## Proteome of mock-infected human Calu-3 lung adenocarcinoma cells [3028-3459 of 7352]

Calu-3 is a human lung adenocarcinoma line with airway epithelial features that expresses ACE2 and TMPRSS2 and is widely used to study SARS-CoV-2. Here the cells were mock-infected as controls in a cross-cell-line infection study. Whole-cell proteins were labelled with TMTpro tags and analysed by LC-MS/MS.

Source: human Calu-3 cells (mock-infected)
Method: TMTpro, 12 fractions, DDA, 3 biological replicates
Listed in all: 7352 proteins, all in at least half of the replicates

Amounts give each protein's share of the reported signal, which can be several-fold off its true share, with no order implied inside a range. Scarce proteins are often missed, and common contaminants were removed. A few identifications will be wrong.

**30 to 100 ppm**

A1CF
AAMP
AAR2
ABCB7
ABCF3
ABHD12
ACAD11
ACAD8
ADAM17
AGTRAP
ALG10
ANKHD1
ANXA8L1
APPL2
ARFGEF1
ARHGAP12
ARHGAP17
ARHGEF16
ARIH1
ASAP2
ASS1
ATOX1
ATP6V1G1
ATP7A
ATR
AURKA
AURKB
BCAP29
BCL9L
BNIP1
BOLA2
BUD31
CANT1
CBFB
CBR4
CD2BP2
CD58
CDC23
CDK5
CDK5RAP1
CDK6
CDKAL1
CDKN2AIP
CEP131
CGAS
CIAO1
CISD3
CIT
CNNM3
COG1
COG2
COPG2
COQ5
CWC27
CYP20A1
DCAF7
DCK
DDI2
DDX39A
DDX51
DGUOK
DHFR
DHRS13
DICER1
DIP2B
DLGAP4
DNAJB2
DTX3L
ECT2
EHBP1L1
EHMT1
EMC3
EP300
EPS8
ERCC6L
EXOC2
EXOSC1
EXOSC5
EXOSC8
FAF1
FAM210A
FAM98A
FANCD2
FBXO2
FBXO22
FHL2
FKBP14
FN3K
FTO
FUNDC2
GABARAP
GABARAPL2
GALM
GALNS
GAPVD1
GFER
GFUS
GGCX
GGT1
GLCE
GNA11
GNA13
GNPNAT1
GPC3
GPR108
GPRC5B
GYS1
H1-2
HEATR3
HEBP2
HELZ2
HERC4
HIRIP3
HMCES
HMG20A
HNMT
HSPA14
IBA57
IKZF3
IPO11
JAG1
KIAA2013
KIF11
KIF3B
KLK6
KRR1
LGALS8
LPCAT1
LRP1
LRRC8A
LRSAM1
MAFK
MAP4K4
MAPK3
MECP2
MED8
MEN1
MEPCE
MFN1
MRPL35
MRPL50
MRPS25
MSI2
MTA3
MTX3
NAA25
NAA50
NCBP3
NDC1
NDRG3
NDUFAB1
NDUFAF3
NDUFAF7
NECTIN2
NEMF
NF1
NHLRC3
NHSL3
NOL8
NR2F2
NSUN5
NUDT16L1
NUDT5
NUP35
OGFOD1
PAIP1
PARVA
PCCB
PCM1
PCYT1A
PCYT2
PDCD4
PDPK1
PEX13
PI4K2A
PIGK
PINX1
PLAA
PLCB3
POFUT2
POLD3
POLR2C
POLR2K
POLR3A
PPIH
PPP2CA
PPP2R5D
PPP4R1
PREPL
PSPH
PTCD1
PTGS2
PTPRF
PXN
QSOX1
RAB27A
RABAC1
RABGGTB
RARS2
RBM7
RBMS2
REEP6
RHPN2
RIGI
RMDN1
RNF214
RPA3
RPP30
RPS27L
RPS29
RTF1
RTF2
SCAF1
SFXN3
SIRT1
SKIC3
SLC25A17
SLC30A1
SMAD4
SMAP
SPG21
SPPL2A
SSR3
STK26
STK39
STRN3
STS
SUMO4
TAF9
TATDN1
TAX1BP1
TBC1D9B
TBK1
TESC
THNSL1
TIMELESS
TMEM11
TMEM192
TOMM22
TOR1B
TOX4
TPBG
TUBB2B
TXNDC9
UBA52
UBL5
UBXN1
UGT1A10
UGT8
UQCC1
USP34
VMA21
VPS18
WASF2
WIZ
WTAP
YIPF3
YIPF5
YTHDF3
ZC3H13
ZMAT2
ZMYM3
ZNF512
ZNF830

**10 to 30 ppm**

ACP1
ALG3
AP3M1
ARHGAP5
ARHGEF1
B4GALT4
BTF3L4
C11orf98
CDC16
CENPB
CFL2
CHCHD4
CHD8
CLASP2
COA6
COG4
COPZ1
COX20
CSTF2T
CTBS
CTNNA2
CYBC1
D2HGDH
DAGLB
DCUN1D1
DERA
DGAT1
DMAC2L
DYNLRB1
EDC3
EPB41L5
EXOC3
FAM177A1
FAM83D
FARS2
FOLR1
FREM2
FYCO1
FYTTD1
GCA
GDE1
GET4
GIPC1
GOLPH3
GRAMD1A
GRHL2
GRK2
GSK3B
GXYLT1
HID1
HMGA2
HMMR
HOMER1
HSPA13
HTRA2
INCENP
INPPL1
INTS9
IRF2BPL
ITGB8
ITPR2
JAK1
JMJD6
KIF1A
LAMTOR2
LENG8
LSM14A
LSM3
LSM8
LYN
MACROD1
MAP1S
MARVELD3
MED23
MFGE8
MIF
MNAT1
MOB1B
MPC2
MRM3
MYG1
NBEAL2
NCOR1
NHERF2
NIF3L1
NIPSNAP3A
NLRC4
NOP10
NRP1
NXN
OARD1
OSBPL9
PCIF1
PIEZO1
PIN4
PITPNA
POLE
POLR2G
PPFIA1
PPIL2
PPIL4
PPM1A
PPP1CB
PRAF2
PXMP2
QSOX2
RAB3D
RABGGTA
RANBP3
RAP1GDS1
RBM5
RBMS1
RING1
RINT1
RPRD1A
RPS6KA1
RRAGC
S100P
SAAL1
SBNO1
SDCBP
SDHD
SDR39U1
SELENOS
SEPTIN8
SH3BGRL2
SIGIRR
SKIC2
SKP2
SLC30A7
SLC35F6
SLC38A2
SLC39A14
SLC7A1
SMARCA2
SORT1
SPATS2
SPECC1L
SRCAP
STK38
STRN4
TCF25
TJP3
TK1
TMEM205
TMEM245
TMEM259
TMEM38A
TRAPPC3
TRIM24
TRIM33
TRMT1
TSR2
TUBG1
TUBGCP2
UBLCP1
URB2
USE1
USP22
USP24
USP47
VPS53
VTA1
WARS2
XRN1
XXYLT1
ZFYVE21
ZGPAT